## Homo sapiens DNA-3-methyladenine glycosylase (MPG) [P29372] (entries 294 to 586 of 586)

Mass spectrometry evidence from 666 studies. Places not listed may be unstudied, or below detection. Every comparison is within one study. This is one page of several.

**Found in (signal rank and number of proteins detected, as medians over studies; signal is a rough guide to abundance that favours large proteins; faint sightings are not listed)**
- glioblastoma cells  no. 4200 of 8700 (2 studies, 3700 to 4600)
- SH-SY5Y cells  no. 3900 of 7500 (11 studies, middle half 3000 to 4100)
- cardiac endothelial cells  no. 4100 of 8400 (1 study)
- SIG-M5 cells  no. 3400 of 5800 (1 study)
- myotubes  no. 3100 of 4800 (1 study)
- MDA-MB-231 cells  no. 3600 of 6400 (13 studies, middle half 3200 to 3900)
- CD4+ CAR-T cells  no. 3200 of 5100 (1 study)
- embryoid bodies  no. 3800 of 7200 (1 study)
- dermal lymphatic endothelial cells  no. 3100 of 4600 (1 study)
- cortical organoids  no. 3200 of 4900 (1 study)
- Caco-2 cells (Homo sapiens with Severe acute respiratory syndrome coronavirus 2)  no. 3200 of 4900 (3 studies, 3100 to 5200)
- enteroids  no. 3600 of 6300 (1 study)
- NALM-6 cells  no. 4100 of 8100 (1 study)
- soleus muscle  no. 3500 of 5800 (1 study)
- iPSC-derived neural cells  no. 4100 of 8300 (1 study)
- UT-7 cells  no. 3500 of 5900 (1 study)
- HEL92.1.7 cells  no. 3500 of 5800 (1 study)
- BT40 cells  no. 3100 of 4600 (1 study)
- ARPE-19 cells  no. 4200 of 8300 (1 study)
- blood outgrowth endothelial cells  no. 4200 of 8300 (1 study)
- peripheral blood mononuclear cells  no. 3500 of 5900 (3 studies, 1200 to 4000)
- iPSC-derived astrocytes  no. 3800 of 6800 (4 studies, 2100 to 4500)
- OVCAR-3 cells  no. 4300 of 8700 (2 studies, 4200 to 4400)
- A549-hACE2 cells  no. 3800 of 6700 (1 study)
- ovarian carcinoma  no. 3100 of 4400 (1 study)
- Ramos cells  no. 3100 of 4500 (1 study)
- SK-N-SH cells (Homo sapiens with Severe acute respiratory syndrome coronavirus 2)  no. 3200 of 4600 (1 study)
- SW1990 cells  no. 3900 of 7000 (1 study)
- JeKo-1 cells  no. 3500 of 5500 (1 study)
- SK-N-BE(2) cells (Homo sapiens with Human alphaherpesvirus 3)  no. 3500 of 5600 (1 study)
- SaOS-2 cells  no. 3900 of 7000 (1 study)
- EBC-1 cells  no. 3900 of 7100 (1 study)
- A549 cells (Homo sapiens with Human adenovirus C serotype 5)  no. 3500 of 5600 (1 study)
- iPSC-derived myoblasts  no. 3600 of 5700 (1 study)
- SNU-423 cells  no. 3800 of 6600 (1 study)
- DU145 cells  no. 3700 of 6200 (2 studies, 3100 to 4300)
- pancreatic neuroendocrine neoplasm  no. 3900 of 7000 (1 study)
- A549-hACE2 cells (Homo sapiens with Severe acute respiratory syndrome coronavirus 2)  no. 3900 of 6700 (1 study)
- HBEC3-KT cells  no. 3200 of 4600 (1 study)
- Huh7 cells (Homo sapiens with MERS coronavirus)  no. 3900 of 6900 (1 study)
- HFF-1 cells  no. 4000 of 7200 (2 studies, 3600 to 4400)
- Huh7 cells (Homo sapiens with SARS coronavirus)  no. 3800 of 6500 (1 study)
- low-grade serous ovarian carcinoma cell lines  no. 3500 of 5500 (1 study)
- bile duct  no. 3200 of 4600 (1 study)
- HCCLM3 cells  no. 3600 of 5800 (1 study)
- midbrain organoids  no. 3800 of 6300 (1 study)
- renal proximal tubular epithelial cells (Homo sapiens with BK polyomavirus)  no. 4200 of 7500 (1 study)
- metastatic pancreatic ductal adenocarcinoma tumor  no. 4000 of 7000 (1 study)
- foreskin fibroblasts  no. 4100 of 7200 (1 study)
- Hep3B2.1-7 cells  no. 3900 of 6600 (1 study)
- HPNE cells  no. 3400 of 4900 (1 study)
- A673 cells  no. 3700 of 5900 (2 studies)
- gastric cancer cell lines  no. 4200 of 7500 (1 study)
- renal proximal tubular epithelial cells  no. 4200 of 7500 (1 study)
- kidney tubular epithelial cells  no. 4700 of 9200 (1 study)
- OVSAHO cells  no. 3400 of 5000 (1 study)
- memory T cells  no. 3600 of 5500 (1 study)
- thoracic aorta  no. 4000 of 6800 (1 study)
- KURAMOCHI cells  no. 3500 of 5100 (1 study)
- bone marrow mesenchymal stem cells  no. 4100 of 7100 (1 study)
- head and neck squamous cell carcinoma tumor  no. 4700 of 9200 (1 study)
- SNU-C5 cells (Homo sapiens with Escherichia coli)  no. 4700 of 9100 (1 study)
- synovial fibroblasts  no. 3900 of 6000 (1 study)
- MOLT-4 cells  no. 3900 of 6100 (1 study)
- pelvis  no. 3700 of 5400 (1 study)
- Ishikawa cells  no. 4100 of 6800 (1 study)
- A-498 cells  no. 4300 of 7400 (1 study)
- HFFF2 cells  no. 4100 of 6700 (1 study)
- ovarian clear cell carcinoma cells  no. 3900 of 6100 (1 study)
- SNU-C5 cells  no. 4500 of 8000 (1 study)
- OVCAR-8 cells  no. 4000 of 6300 (2 studies, 4000 to 4100)
- BLM cells  no. 4400 of 7700 (1 study)
- vertebra bone marrow  no. 3800 of 5400 (1 study)
- Merkel cell carcinoma xenograft tumor (Homo sapiens with Mus musculus)  no. 5300 of 11000 (1 study)
- GAMG cells  no. 4300 of 7000 (2 studies, 4100 to 4500)
- DAOY cells  no. 4300 of 7000 (1 study)
- NCI-H1975 cells  no. 4600 of 7900 (1 study)
- SEM cells  no. 4700 of 8100 (1 study)
- HaCaT cells (Homo sapiens with Human alphaherpesvirus 1)  no. 4200 of 6600 (1 study)
- GP2d cells  no. 4100 of 6200 (1 study)
- iPSC-derived cardiomyocytes  no. 4200 of 6500 (3 studies, 2500 to 4200)
- cultured adipocytes  no. 4000 of 6000 (1 study)
- choroid plexus organoids  no. 4100 of 6300 (1 study)
- giant cell tumor of bone cells  no. 4400 of 7000 (1 study)
- bone marrow mesenchymal stromal cells  no. 4000 of 5800 (1 study)
- Caco-2 cells  no. 4100 of 5900 (2 studies, 3100 to 5000)
- cultured breast cell line  no. 4400 of 6900 (1 study)
- NCI-H1568 cells  no. 4500 of 7200 (1 study)
- Calu-3 cells (Homo sapiens with Severe acute respiratory syndrome coronavirus 2)  no. 4600 of 7400 (3 studies, 2400 to 4900)
- microglia  no. 4600 of 7200 (1 study)
- proximal tubular epithelial cells  no. 4300 of 6400 (1 study)
- KBM-7 cells  no. 4700 of 7500 (1 study)
- SW1463 cells  no. 5000 of 8600 (1 study)
- transplanted colon organoids  no. 4500 of 6700 (1 study)
- skin organoid epidermis  no. 4600 of 7100 (1 study)
- colorectal tumor  no. 5000 of 8000 (2 studies, 4200 to 5700)
- hepatic stellate cells  no. 4400 of 6400 (1 study)
- fibroblasts (Homo sapiens with Murine respirovirus)  no. 4800 of 7300 (1 study)
- N/TERT-1 keratinocytes  no. 4600 of 6900 (1 study)
- urothelial cells (Homo sapiens with BK polyomavirus)  no. 4800 of 7500 (1 study)
- pancreatic tumor  no. 5100 of 8200 (2 studies, 4900 to 5300)
- urothelial cells  no. 4900 of 7500 (1 study)
- mesangial cells  no. 4700 of 6800 (1 study)
- fibroblasts (Homo sapiens with Human betaherpesvirus 5)  no. 4700 of 6900 (1 study)
- retinal pigment epithelium  no. 4800 of 7100 (1 study)
- HFFF-TERT fibroblasts (Homo sapiens with human cytomegalovirus)  no. 4900 of 7300 (1 study)
- A549 cells (Homo sapiens with Influenza A virus)  no. 5300 of 8600 (3 studies, 3200 to 5300)
- mammary xenograft tumor (Homo sapiens with Mus musculus)  no. 5200 of 8100 (1 study)
- Mast97 cells  no. 5400 of 8700 (1 study)
- MAST109 cells  no. 5400 of 8700 (1 study)
- Ewing sarcoma cells  no. 5000 of 7300 (1 study)
- MEL202 R625G-DEG cells  no. 5400 of 7900 (1 study)
- COR-L24 cells  no. 5700 of 8500 (1 study)
- KCNR cells  no. 5800 of 8700 (1 study)

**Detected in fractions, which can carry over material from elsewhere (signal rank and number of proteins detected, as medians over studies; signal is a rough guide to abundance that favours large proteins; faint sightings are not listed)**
- K562 cells, lysosomes  no. 450 of 3700 (1 study)
- REH cells, nucleus  no. 330 of 1400 (1 study)
- IMR-90 cells, insoluble fraction  no. 780 of 7300 (1 study)
- HEK293 cells, chromatin  no. 720 of 4500 (1 study)
- HAP1 cells, nucleus  no. 540 of 2400 (1 study)
- HEK293 cells, Sarkosyl-soluble fraction  no. 680 of 3300 (1 study)
- BEAS-2B cells, nucleus  no. 750 of 3600 (1 study)
- MDA-MB-231 cells, nucleus  no. 890 of 4600 (1 study)
- HEK293 cells, nucleoplasm  no. 860 of 4000 (1 study)
- KBM-7 cells, chromatin  no. 870 of 3200 (1 study)
- SU-DHL-5 cells, chromatin  no. 980 of 3400 (1 study)
- iPSC-derived cardiac fibroblast matrix, decellularized extracellular matrix  no. 1300 of 5700 (1 study)
- K562 cells, lysosomal insoluble fraction  no. 1000 of 3600 (1 study)
- naive pluripotent stem cells, chromatin  no. 1400 of 5600 (1 study)
- HEK293F cells, nucleus  no. 1400 of 5100 (1 study)
- engineered vascular tissue, ECM-enriched extract (guanidine)  no. 2200 of 7800 (1 study)

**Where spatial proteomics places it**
- nucleus  NCI-H1568 cells, NCI-H1975 cells, NCI-H727 cells, HEK293 cells
- nucleosol  HCC827 cells, MCF7 cells, NCI-H322 cells

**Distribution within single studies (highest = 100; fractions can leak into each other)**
- thyroid cancer cells 100, autonomic ganglia cancer cell lines 81, soft tissue cancer cell lines 68, pleura cancer cell lines 64, down to biliary tract cancer cell lines 36
- LCC2 cells 100, MCF7 cells 80, HCC70 cells 63, HCC1569 cells 53, down to HCC1187 cells 38
- MDA-MB-453 cells 100, HCC1937 cells 68, BT-549 cells 64, MDA-MB-231 cells 60, down to SUM185PE cells 52
- OCI-AML5 cells 100, MV4-11 cells 99, ML-2 cells 80, MM1 cells 80, down to SET-2 cells 18
- A375 cells 100, SK-MEL-1 cells 93, RPMI-7951 cells 86, G-361 cells 73, down to SK-MEL-3 cells 28
- COG-LL-355h cells 100, COG-LL-394h cells 99, MHH-CALL-4 cells 80, MOLT-16 cells 71, down to MOLT-4 cells 34
- SU.86.86 cells 100, KYSE-270 cells 96, TT cells 80, COR-L24 cells 19
- HEK293T cells 100, CAL-33 cells 88, SK-N-AS cells 65, Jurkat cells 48
- HEK293T cells 100, RPE1 cells 81, U2OS cells 58, HCT116 cells 45
- HuH-1 cells 100, HLE cells 96, SNU-387 cells 96, HLF cells 92, down to SNU-182 cells 7
- MCF7 cells 100, NCI-H2030 cells 96, A431 cells 80, K562 cells 58, down to NCI-H1975 cells 33
- AsPC-1 cells 100, PANC-1 cells 72, MIA PaCa-2 cells 61, SW1990 cells 35, down to Panc 10.05 cells 23
- HuH-1 cells 100, HLE cells 95, SNU-387 cells 94, PH5CM-LTb1 cells 93, down to SNU-182 cells 7
- astrocytes 100, GIN28 cells 47, GIN8 cells 46, GIN31 cells 41
- astrocytes membranes 100, GIN28 cells membranes 21, GIN31 cells membranes 16
- SK-OV-3 cells 100, ES-2 cells 88, IGROV1 cells 82, A2780 cells 71, down to CaOV3 cells 25
- fractions of neural stem cells: nucleus 100, whole 21, cytosol 8
- NOMO-1 cells 100, K562 cells 95, MOLM-16 cells 43

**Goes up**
- 22Rv1 prostate cancer cells vs benign RWPE-1 cells, both in MEM, in human 22Rv1 prostate cancer cells vs human RWPE-1 benign prostate epithelial cells: 2.6x (n=3)
- 24 h after induction vs uninduced, both DMSO vehicle, in chromatin fraction of human BLaER1 cells: 1.7x (n=3)
- triple-negative breast tumor vs matched adjacent non-tumor tissue, in surgically resected breast tissue from patients with triple-negative breast cancer: 1.5x (n=9)
- BT-549 triple-negative breast cancer cells vs non-tumorigenic MCF-10A cells, in human BT-549 breast cancer cells vs human MCF-10A breast epithelial cells: 3.3x (n=9)
- neoplastic parenchyma vs histologically healthy acinar parenchyma, in microdissected parenchymal regions of pancreas from pancreatic ductal adenocarcinoma patients: 2.3x (n=9)
- day 4 of differentiation vs day 0 iPSCs, in human Ff-I01 iPSCs differentiated into hepatocyte-like cells in 2D culture: 1.4x (n=2)
- day 7 of differentiation vs day 0 iPSCs, in human Ff-I01 iPSCs differentiated into hepatocyte-like cells in 2D culture: 1.9x (n=3)
- day 9 of differentiation vs day 0 iPSCs, in human Ff-I01 iPSCs differentiated into hepatocyte-like cells in 2D culture: 1.6x (n=3)
- day 11 of differentiation vs day 0 iPSCs, in human Ff-I01 iPSCs differentiated into hepatocyte-like cells in 2D culture: 1.8x (n=3)
- day 13 of differentiation vs day 0 iPSCs, in human Ff-I01 iPSCs differentiated into hepatocyte-like cells in 2D culture: 1.5x (n=3)
- hepatocellular carcinoma tumor vs adjacent non-tumor tissue, in liver tissue from patients with hepatocellular carcinoma: 2x (n=124)
- lymphocyte-rich hepatocellular carcinoma vs adjacent normal tissue, in formalin-fixed paraffin-embedded liver tissue from patients with hepatocellular carcinoma: 2.3x (n=13)
- LNCaP prostate cancer cells vs benign RWPE-1 cells, both in MEM, in human LNCaP prostate cancer cells vs human RWPE-1 benign prostate epithelial cells: 2.3x (n=3)
- co-culture with neural progenitor cells vs spheroids alone, in human MCF-7 breast cancer cells FACS-sorted from 3D spheroids: 1.4x (n=4)
- MDA-MB-231 triple-negative breast cancer cells vs non-tumorigenic MCF-10A cells, in human MDA-MB-231 breast cancer cells vs human MCF-10A breast epithelial cells: 3.3x (n=9)
- PC3 prostate cancer cells vs benign RWPE-1 cells, both in MEM, in human PC3 prostate cancer cells vs human RWPE-1 benign prostate epithelial cells: 1.6x (n=3)
- 48 h after enzymatic dissociation vs undissociated monolayer, in human induced pluripotent stem cell-derived retinal pigment epithelium monolayers: 1.4x (n=3)
- 10 µM TCBPA vs DMSO (8 days), in in vitro differentiated human SGBS adipocytes: 1.6x (n=4)
- differentiated vs undifferentiated, wild type, in human SH-SY5Y neuroblastoma cells: 1.8x (n=3)
- retinoic acid then retinoic acid plus TPA in 10% FBS for 6 days vs undifferentiated, in human SH-SY5Y neuroblastoma cells: 1.7x (n=3)
- SW620 vs SW480 cells, in human SW620 colorectal adenocarcinoma cells vs human SW480 colorectal adenocarcinoma cells: 1.4x (n=3)
- 1 nM R1881 for 28 h vs DMSO, in human VCaP prostate cancer cells after 2 days in hormone-deprived medium: 1.5x (n=3)
- TA shRNA knockdown vs wild type (10 days), in human WaGa Merkel cell carcinoma cells: 2.2x (n=3)

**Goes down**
- auranofin vs untreated control, in human A375 melanoma cells: 1.6x (n=3)
- CR-1-31-B (10 nM, 36 h) vs DMSO, in human A375 melanoma cells: 1.6x (n=4)
- CR-1-31-B (10 nM, 36 h) vs DMSO, in BRAF-inhibitor-resistant human A375R melanoma cells selected with PLX4032: 2.3x (n=4)
- PR8 wild-type influenza A virus infection vs mock, in human A549 cells: quantified only in mock (n=6)
- bleomycin (60 ug/mL, 72 h) vs DMSO control, in human A549 lung adenocarcinoma cells: 1.7x (n=5)
- PRDX6 knockdown vs control siRNA, in human A549 lung carcinoma cells: quantified only in Control (n=3)
- EBV infection (2 days) vs uninfected, in primary B cells isolated from human peripheral blood and cultured: 1.4x (n=3)
- EBV infection (4 days) vs uninfected, in primary B cells isolated from human peripheral blood and cultured: 1.8x (n=3)
- EBV infection (7 days) vs uninfected, in primary B cells isolated from human peripheral blood and cultured: 1.7x (n=3)
- EBV infection (14 days) vs uninfected, in primary B cells isolated from human peripheral blood and cultured: 2x (n=3)
- EBV infection (28 days) vs uninfected, in primary B cells isolated from human peripheral blood and cultured: 1.9x (n=3)
- SARS-CoV infection vs mock, both vehicle-treated, in primary normal human bronchial epithelial cells (NHBE) grown in culture: 1.9x (n=6)
- RS-35d (20 µM, 24 h) vs DMSO vehicle, in human BxPC-3 pancreatic ductal adenocarcinoma cells: 2.1x (n=3)
- day 120 vs day 0 of differentiation, in human cerebral organoids derived from stem cells: 1.4x (n=4)
- 24 h after BCR stimulation vs before stimulation, in primary chronic lymphocytic leukemia B cells from peripheral blood of patients, cultured ex vivo: 1.6x (n=6)
- 48 h after BCR stimulation vs before stimulation, in primary chronic lymphocytic leukemia B cells from peripheral blood of patients, cultured ex vivo: 1.6x (n=6)
- 96 h after BCR stimulation vs before stimulation, in primary chronic lymphocytic leukemia B cells from peripheral blood of patients, cultured ex vivo: 2.1x (n=6)
- differentiated cells vs stem cells, in differentiated epithelial cells of human colon organoids grown in vitro vs stem cells of human colon organoids grown in vitro: 1.7x (n=3)
- interferon gamma (600 ng/ml, 48 h) vs DMSO vehicle control, in colorectal cancer patient-derived organoid cells expanded in culture: 1.5x (n=3)
- 1% O2 vs 20% O2 for 7 days, in primary human coronary artery endothelial cells cultured for 7 days: 1.9x (n=5)
- cortical organoids (BrainPhys medium) vs undifferentiated iPSCs, in 10-week cortical organoids differentiated from human induced pluripotent stem cells vs human induced pluripotent stem cells (UCLiOO017-A-1 line): 1.9x (n=3)
- 17-AAG vs DMSO, in wild-type cells, in human cultured cell line: 1.9x (n=3)
- 17-AAG vs DMSO, in CHIP knockout cells, in human cultured cell line: 1.7x (n=3)
- 120 days of differentiation vs undifferentiated stem cells, in human neocortex-derived neuroepithelial stem cell cultures: 2.1x (n=2)
- rosiglitazone vs solvent control, in adipocytes differentiated in culture from stromal vascular fraction cells of human subcutaneous adipose tissue: 1.9x (n=7)
- doxycycline-induced EWSR1-FLI1 knockdown vs untreated, in human EW-1 Ewing sarcoma cells with doxycycline-inducible EWSR1-FLI1 shRNA: 1.6x (n=3)
- doxycycline-induced EWSR1-FLI1 knockdown vs untreated, in human EW-7 Ewing sarcoma cells with doxycycline-inducible EWSR1-FLI1 shRNA: 1.9x (n=3)
- HSV-1 infection 36 h vs 0 h, in human gingival fibroblasts cultured in vitro: 1.6x (n=3)
- HSV-1 infection 48 h vs 0 h, in human gingival fibroblasts cultured in vitro: 1.8x (n=3)
- BI03058451 (1 µM, 24 h) vs DMSO, in human HEK293 cells: 1.4x (n=3)
- CC-885 (1 µM, 24 h) vs DMSO, in human HEK293 cells: 1.5x (n=3)
- ATP5F1B knockout vs wild type, in human HEK293 cells: 1.7x (n=3)
- MARCHF6 knockout vs non-targeting control, in human HEK293T cells: 1.4x (n=3)
- simvastatin (25 µM, 48 h) vs vehicle control, in human HepG2 cells: quantified only in control (n=3, technical repeats)
- narciclasine (24 h) vs DMSO, in human HMC3 microglial cells: 1.8x (n=3)
- Inflachromene (5 days) vs untreated, in proliferative early-passage human IMR90 lung fibroblasts: 2x (n=3)
- DMAG-17 (3 days) vs untreated, in proliferative early-passage human IMR90 lung fibroblasts: 3.1x (n=3)
- day 40 neurons vs undifferentiated iPSCs, in human iPSC-derived NGN2-induced glial-free excitatory neurons (igNeurons) differentiated from iPSCs: 3.8x (n=3)
- day 7 of neuronal induction vs undifferentiated iPSCs, in human iPSC-derived cells carrying doxycycline-inducible NGN2, cultured feeder-free: 1.7x (n=3)
- day 14 of neuronal induction vs undifferentiated iPSCs, in human iPSC-derived cells carrying doxycycline-inducible NGN2, cultured feeder-free: 2x (n=3)
- pro-fibrotic conditions (no bFGF, higher seeding density) vs control (bFGF), in decellularized extracellular matrix deposited by iPSC-derived cardiac fibroblasts: 1.9x (n=3)
- day 60 vs day 5 of maturation, wild type, in human iPSC-derived cardiomyocytes: quantified only in WT day 5 (n=3)
- day 60 vs day 5 of maturation, cTnC D65A mutant, in human iPSC-derived cardiomyocytes: quantified only in D65A day 5 (n=3)
- day 10 of neuronal differentiation vs undifferentiated iPSCs, in human KOLF2.1J iPSCs differentiated into neurons in culture: 1.8x (n=5)
- day 14 of neuronal differentiation vs undifferentiated iPSCs, in human KOLF2.1J iPSCs differentiated into neurons in culture: 2.4x (n=5)
- day 21 of neuronal differentiation vs undifferentiated iPSCs, in human KOLF2.1J iPSCs differentiated into neurons in culture: 2.7x (n=5)
- day 28 of neuronal differentiation vs undifferentiated iPSCs, in human KOLF2.1J iPSCs differentiated into neurons in culture: 2.3x (n=5)
- basal-out suspension culture vs Matrigel culture, both in differentiation medium for 6 days, in human jejunal enteroids derived from adult stem cells: 2.5x (n=4)
- apical-out suspension culture vs Matrigel culture, both in differentiation medium for 6 days, in human jejunal enteroids derived from adult stem cells: 8.4x (n=4)
- ATP6V1E1 knockdown vs non-targeting control, in lysosomes isolated by Lyso-IP from human K562 CRISPRi cells (total lysosomal extract): 2.1x (n=3)
- differentiation day 1 (24 h) vs proliferating myoblasts (day -1), in immortalized human KM155C25 skeletal muscle satellite cells: 1.3x (n=3)
- differentiation day 3 (72 h) vs proliferating myoblasts (day -1), in immortalized human KM155C25 skeletal muscle satellite cells: 1.4x (n=3)
- differentiation day 4 (96 h) vs proliferating myoblasts (day -1), in immortalized human KM155C25 skeletal muscle satellite cells: 1.4x (n=3)
- classical Hodgkin lymphoma cells vs germinal centre B cells, in laser-microdissected cells from FFPE lymph node tissue of a patient with composite lymphoma: 2.1x (n=4, technical repeats)
- classical Hodgkin lymphoma cells vs small lymphocytic lymphoma cells, in laser-microdissected cells from FFPE lymph node tissue of a patient with composite lymphoma: 2.7x (n=4, technical repeats)
- tamoxifen-resistant (TAMR) vs parental, both serum-starved and unstimulated, in human MCF7 breast cancer cells: 2.8x (n=3)
- tamoxifen-resistant (TAMR) cells with 4-hydroxytamoxifen vs parental cells in normal medium, in human MCF7 breast cancer cells: 2x (n=3)
- palbociclib (7 days) vs DMSO, in serum-containing medium, in human MDA-MB-231 breast cancer cells: 1.6x (n=2)
- palbociclib (7 days) vs DMSO, serum-free medium for the last 24 h, in human MDA-MB-231 breast cancer cells: 1.8x (n=3)
- WEHI-092 (10 µM, 24 h) vs DMSO, in human MDA-MB-231 breast cancer cells: 1.5x (n=5)
- WEHI-092 (24 h) vs DMSO, in human MDA-MB-231 breast cancer cells: 1.5x (n=5)
- PMA (96 h) vs untreated, in human MO3.13 oligodendroglial cell line: 1.6x (n=3)
- IFN-γ (48 h) vs no IFN-γ, both with PTP4A1 siRNA, in human NCI-H1944 lung adenocarcinoma cells: 1.3x (n=3)
- RMC-7977 (168 h) vs DMSO, in human PANC-1 pancreatic cancer cells: 1.6x (n=3)
- JWJ-01-306 (5 days) vs DMSO, in human pancreatic ductal adenocarcinoma cells: 1.5x (n=3)
- day 59 duct-like organoids vs day 13 pancreatic progenitors, in pancreatic cells differentiated in vitro from human embryonic stem cell line HUES8: 1.5x (n=3)
- 500 nM brequinar (7 days) vs DMSO, in human PaTu-8902 pancreatic cancer cells: 1.5x (n=3)
- 5 uM brequinar (7 days) vs DMSO, in human PaTu-8902 pancreatic cancer cells: 2.4x (n=3)
- compound T (48 h) vs DMSO, in human PC3 cells: 1.5x (n=3)
- JNJ-64619178 plus indisulam (96 h) vs DMSO, in human PSN1 pancreatic cancer cells: 1.5x (n=8)
- day 8 vs day 0 of neuronal induction, 2D culture, in human ReNcell neural stem cells differentiated into neurons: 1.5x (n=2)
- day 18 vs day 0 of neuronal induction, 2D culture, in human ReNcell neural stem cells differentiated into neurons: 1.7x (n=2)
- day 18 vs day 0 of neuronal induction, 3D culture, in human ReNcell neural stem cells differentiated into neurons: 1.6x (n=2)
- palbociclib alone (enlarged) vs palbociclib plus Torin1 for 6 days, in human RPE1 cells arrested in G1 with palbociclib: 1.6x (n=3)
- enlarged cells vs contact-inhibited cells, both in palbociclib for 6 days, in human RPE1 cells arrested in G1 with palbociclib: 1.5x (n=3)
- 6 h recovery vs no recovery after 1.75 mM formaldehyde, wild type, in DNA-cross-linked proteins purified (PxP) from human RPE1 cells: quantified only in WT 0 h (n=3)
- differentiation for 10 days vs undifferentiated, wild type, in human SH-SY5Y neuroblastoma cells: 2.3x (n=3)
- Semliki Forest virus infection vs mock, in human THP-1 cells: 2.1x (n=4)
- MVA infection with cytosine arabinoside (12 h) vs mock-infected (12 h), in PMA-differentiated human THP-1 macrophages: 1.3x (n=2)
- PMA-differentiated M0 macrophages vs undifferentiated THP-1 monocytes, in PMA-differentiated human THP-1 macrophages vs human THP-1 cells: 1.9x (n=3)
- temozolomide for 3 days vs untreated, in human U251 glioblastoma cells under continuous temozolomide treatment: 1.7x (n=5)
- temozolomide for 6 days vs untreated, in human U251 glioblastoma cells under continuous temozolomide treatment: 2.6x (n=5)
- temozolomide for 10 days vs untreated, in human U251 glioblastoma cells under continuous temozolomide treatment: 1.9x (n=5)
- temozolomide for 21 days vs untreated, in human U251 glioblastoma cells under continuous temozolomide treatment: 2x (n=5)
- laminar shear stress vs static, in human umbilical vein endothelial cells (HUVEC) cultured under flow or static conditions: 1.5x (n=4)
- aging vs control, in human WI-38 fibroblast cells: 2.9x

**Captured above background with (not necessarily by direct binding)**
- GST-Spike tail (1237-1273) pull-down vs GST alone, in glutathione-Sepharose pull-downs from human 293T cell lysate: 5.6x (n=3)
- 2'MOE phosphorothioate SSO pull-down vs beads alone, in streptavidin bead pull-downs from lysates of differentiated human KM571 muscle cells: quantified only in 2'MOE SSO (n=3)
- tcDNA phosphorothioate SSO pull-down vs beads alone, in streptavidin bead pull-downs from lysates of differentiated human KM571 muscle cells: quantified only in tcDNA SSO (n=3)
- tcDNA TSB-C1 pull-down vs beads alone, in streptavidin bead pull-downs from lysates of differentiated human KM571 muscle cells: quantified only in tcDNA TSB-C1 (n=3)
- tcDNA TSB-T3 pull-down vs beads alone, in streptavidin bead pull-downs from lysates of differentiated human KM571 muscle cells: quantified only in tcDNA TSB-T3 (n=3)
- IQGAP3 promoter region 1 DNA pull-down vs control pull-down, in biotinylated DNA pull-downs from nuclear extracts of human glioblastoma stem cells: 34x (n=2)
- IQGAP3 promoter region 2 DNA pull-down vs control pull-down, in biotinylated DNA pull-downs from nuclear extracts of human glioblastoma stem cells: 40x (n=2)
- EHMT2-BirA*Flag pull-down vs BirA*Flag alone, in streptavidin pull-downs from human HEK293 cells: 4.9x (n=3)
- GlcNAz labeling vs no GlcNAz, in GlcNAz click-chemistry pull-downs from human HEK293T cells: 4.3x (n=3)
- GFP-TDIF short pull-down vs GFP alone, in GFP-Trap pull-downs from human HEK293T cells transfected with GFP: 3.6x (n=3)
- nucleosome pull-down vs empty beads, in streptavidin-bead pull-downs from human HEK293T cell lysate: quantified only in nucleosome (n=3)
- chromatosome (unmodified H1.2) pull-down vs empty beads, in streptavidin-bead pull-downs from human HEK293T cell lysate: quantified only in chromatosome unmodified (n=3)
- MAFG miniTurbo pull-down (DMSO) vs NLS-miniTurbo control, in streptavidin pull-downs of biotinylated proteins from human HEK293T cells expressing miniTurbo fusions: 7.1x (n=2)
- ZNF746 miniTurbo pull-down (DMSO) vs NLS-miniTurbo control, in streptavidin pull-downs of biotinylated proteins from human HEK293T cells expressing miniTurbo fusions: quantified only in ZNF746 DMSO (n=3)
- Af1521 beads vs empty beads, with wild-type PARP14 expressed, in Af1521 macrodomain pull-downs from human HEK293T cells expressing YFP-PARP14 vs empty control-bead pull-downs from human HEK293T cells expressing YFP-PARP14: 4x (n=5, technical repeats)
- Af1521 beads vs empty beads, with macrodomain 1 mutant PARP14 expressed, in Af1521 macrodomain pull-downs from human HEK293T cells expressing YFP-PARP14 vs empty control-bead pull-downs from human HEK293T cells expressing YFP-PARP14: 3.7x (n=5, technical repeats)
- 3D spheres enriched for cancer stem cells vs adherent 2D culture, in primary high-grade serous ovarian cancer cells derived from patient ascites and cultured ex vivo: 1.9x (n=10)
- XPC-GFP pull-down vs GFP-NLS pull-down, both UV-C irradiated, in anti-GFP pull-downs from human U2OS (FRT) XPC-knockout cells expressing GFP-tagged proteins: 2.5x (n=4)

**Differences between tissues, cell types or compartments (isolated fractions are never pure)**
- blood outgrowth endothelial cells vs umbilical vein endothelial cells, both untreated, in Homo sapiens: 1.6x lower (n=3)
- nucleus vs cytosol, resting cells, in Homo sapiens CD4+ T cells: 5.7x higher (n=3)
- nucleus vs cytoplasm in mock-infected cells, in Homo sapiens cultured cells: 16x higher (n=4)
- HCT116 vs HCT15 cells, both with BSA vehicle, in Homo sapiens: 2.5x lower (n=6)
- nuclear fraction vs cytoplasmic fraction, in Homo sapiens HEK293F cells: 1.8x higher (n=4)
- CD44-negative GLAST-negative oligodendrocyte-like cells vs CD44-positive GLAST-positive astrocyte-like cells, in sorted cells of the IDH1-mutant astrocytoma-derived line LGG275 after growth factor withdrawal: 2x higher (n=3)
- liver sinusoidal endothelial cells vs hepatocytes, in Homo sapiens: 6.3x higher (n=3)
- nucleus vs whole cell input, in human neural stem cells: 4.1x higher (n=4)
- nucleus vs cytosol, in human neural stem cells: 11x higher (n=4)

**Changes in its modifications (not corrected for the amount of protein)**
- S252 phosphorylation (P29372): vvDD-IL2 vaccinia virus infection vs mock, in human PANC-1 pancreatic carcinoma cells: 1.8x higher (n=4)
- S78 phosphorylation (P29372): 30 min anti-IgM stimulation vs unstimulated, both with DMSO solvent, in human BL-2 Burkitt lymphoma cells: 2.6x lower (n=2)
- S78 phosphorylation (P29372): 10% serum (10 min) vs untreated, in human BT-474 cells: 1.6x lower (n=4)
- S78 phosphorylation (P29372): DYRK1B-SFB overexpression (doxycycline, 36 h) vs DYRK1B control line, in human RPE1 epithelial cells: 1.3x lower (n=2)
- S78 phosphorylation (P29372): 8 days vs 0 min of differentiation, in human pluripotent stem cells differentiating into cerebral organoids: 1.4x lower (n=4)
- T67 phosphorylation (P29372): 10% serum (10 min) vs untreated, in human ML-1 cells: 5.1x higher (n=4)
- Y71 phosphorylation (P29372): 10% serum (10 min) vs untreated, in human HepG2 cells: 8.9x higher (n=4)